Saccharomyces cerevisiae ACB1 – Acyl-CoA-binding protein [P31787]

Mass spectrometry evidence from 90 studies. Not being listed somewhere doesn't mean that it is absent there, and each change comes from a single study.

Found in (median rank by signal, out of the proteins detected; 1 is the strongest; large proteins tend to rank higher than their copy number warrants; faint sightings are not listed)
colonies | rank 50 of 2500 (1 study)
meiotic cells | rank 86 of 2600 (1 study)
cultured cells | rank 320 of 3000 (82 studies, middle half 230 to 530)

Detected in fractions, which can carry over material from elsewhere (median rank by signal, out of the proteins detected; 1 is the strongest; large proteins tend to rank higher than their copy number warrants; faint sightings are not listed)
cultured cells, cytosol | rank 240 of 2600 (1 study)
cultured cells, soluble fraction | rank 300 of 2700 (3 studies, 200 to 400)
cultured cells, 12,000 g pellet | rank 630 of 3600 (1 study)
cultured cells, 24,000 g pellet | rank 640 of 3400 (1 study)
cultured cells, mitochondria | rank 730 of 4100 (1 study)
cultured cells, 6,000 g pellet | rank 800 of 4000 (1 study)
cultured cells, 3,000 g pellet | rank 920 of 3900 (1 study)
cultured cells, 1,000 g pellet | rank 1000 of 3900 (1 study)

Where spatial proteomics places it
cytosol | yeast cells

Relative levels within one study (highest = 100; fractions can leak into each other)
fractions of cultured cells: whole 100, crude membranes 9, carbonate-washed membranes 4, ER membranes, Rtn1 immunoisolation 1
fractions of cultured cells: 30 kDa filter retentate 100, 50 kDa filter retentate 57, 100 kDa filter retentate 27
fractions of cultured cells: cytosol 100, 3,000 g pellet 26, 12,000 g pellet 24, 6,000 g pellet 23, down to 78,000 g pellet 3

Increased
tunicamycin (4 h) vs untreated, in wild-type Saccharomyces cerevisiae cells grown in SCD medium: 2.9× (n=4)
tunicamycin (2 h) vs untreated, in wild-type Saccharomyces cerevisiae cells grown in SCD medium: 1.5× (n=4)
tunicamycin (4 h) vs untreated, in rpn4 deletion cells, in wild-type Saccharomyces cerevisiae cells grown in SCD medium: 2.2× (n=4)
42 °C for 30 min then recovery at 25 °C vs 25 °C, in soluble fraction of Saccharomyces cerevisiae cultures: 2.1× (n=3)
12 °C vs 30 °C, in Saccharomyces cerevisiae bioethanol strain Ethanol Red grown in anaerobic glucose-limited chemostats: 8.1× (n=3)
42 °C for 60 min vs 25 °C, Hsf1-depleted Msn2/4-deleted cells, in Saccharomyces cerevisiae cells: 2.1× (n=3)
Hsf1 depletion with Msn2/Msn4 deletion vs wild type, at 37 °C for 60 min, in Saccharomyces cerevisiae cells: 5.4× (n=3)
Hsf1 depletion with Msn2/Msn4 deletion vs wild type, at 42 °C for 60 min, in Saccharomyces cerevisiae cells: 2.1× (n=3)
desiccated and rehydrated soluble fraction vs total lysate, in clarified lysate of Saccharomyces cerevisiae BY4742 cells from log-phase culture: 3.8× (n=3)
8 mM DTT (2 h) vs untreated, in whole-cell homogenate of Saccharomyces cerevisiae (strain SSY122) cells grown in SCD medium: 2.3× (n=3)
2 ug/ml tunicamycin (3 h) vs untreated, in whole-cell homogenate of Saccharomyces cerevisiae (strain SSY122) cells grown in SCD medium: 2.4× (n=3)
prior heat shock vs no heat shock, 1 h glucose starvation, in haploid Saccharomyces cerevisiae cells grown in SCD medium: 2.6× (n=4)
prior heat shock vs no heat shock, 20 h glucose starvation, in haploid Saccharomyces cerevisiae cells grown in SCD medium: 2.2× (n=4)

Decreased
46 °C for 30 min vs 25 °C, in soluble fraction of Saccharomyces cerevisiae cultures: 1.8× (n=3)
pho81 deletion vs wild type, both under phosphate starvation, in Saccharomyces cerevisiae W303-derived yeast cells: 2.6× (n=3)
atg13 pho81 double deletion vs wild type, both under phosphate starvation, in Saccharomyces cerevisiae W303-derived yeast cells: 2.5× (n=3)
atg13 deletion vs wild type, both under nitrogen starvation, in Saccharomyces cerevisiae W303-derived yeast cells: 3.9× (n=3)
atg13 pho81 double deletion vs wild type, both under nitrogen starvation, in Saccharomyces cerevisiae W303-derived yeast cells: 3.6× (n=3)

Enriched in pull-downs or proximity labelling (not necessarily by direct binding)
Hsp78-GFP pull-down vs control pull-down, in anti-GFP pull-downs from Saccharomyces cerevisiae cells grown in galactose medium: quantified only in WT Hsp78-GFP (n=4)

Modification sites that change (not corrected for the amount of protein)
S3 phosphorylation (P31787): nitrogen starvation vs exponential growth, wild type, in Saccharomyces cerevisiae wild-type cells grown in synthetic dextrose complete medium: 1.6× higher (n=6)